# Cspg5 – Chondroitin sulfate proteoglycan 5, Rattus norvegicus

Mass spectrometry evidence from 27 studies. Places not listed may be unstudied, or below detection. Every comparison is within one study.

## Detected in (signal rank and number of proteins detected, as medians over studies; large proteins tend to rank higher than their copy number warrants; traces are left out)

- medial amygdala | no. 1000 of 4500 (1 study)
- frontal cortex | no. 1500 of 5800 (2 studies, 580 to 2400)
- brain | no. 1100 of 3200 (7 studies, 720 to 1600)
- hippocampus | no. 1300 of 4400 (9 studies, middle half 940 to 1500)
- neocortex | no. 1200 of 3300 (1 study)
- lateral septum | no. 1800 of 3800 (1 study)
- nucleus accumbens | no. 2300 of 5900 (2 studies, 1500 to 3100)
- cortical neurons | no. 2500 of 4700 (1 study)
- neurointermediate lobe of pituitary | no. 3200 of 7400 (2 studies, 2800 to 3600)
- cerebellum molecular layer | no. 3000 of 5100 (1 study)
- cerebellar white matter | no. 3200 of 4900 (1 study)

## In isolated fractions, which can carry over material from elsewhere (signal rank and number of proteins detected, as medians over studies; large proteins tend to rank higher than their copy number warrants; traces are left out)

- cortical neurons, cell surface | no. 27 of 830 (1 study)
- hippocampus, synaptoneurosomes | no. 840 of 3800 (1 study)
- frontal cortex, synaptosomes | no. 1900 of 6700 (1 study)

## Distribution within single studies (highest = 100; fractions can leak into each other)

- brain 100